# EPDR1 Mammalian ependymin-related protein 1 in Sus scrofa

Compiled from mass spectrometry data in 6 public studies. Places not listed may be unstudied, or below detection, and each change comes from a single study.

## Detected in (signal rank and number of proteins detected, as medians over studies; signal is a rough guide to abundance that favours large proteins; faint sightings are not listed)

  fermented sausage (Sus scrofa with Lactococcus lactis); rank 680 of 1900 (1 study)
  pituitary gland; rank 2000 of 6400 (1 study)
  pancreatic ductal organoids; rank 2800 of 8300 (1 study)
  lung; rank 2500 of 6100 (1 study)
  caudate nucleus; rank 2900 of 5100 (1 study)
  liver; rank 3000 of 5600 (1 study)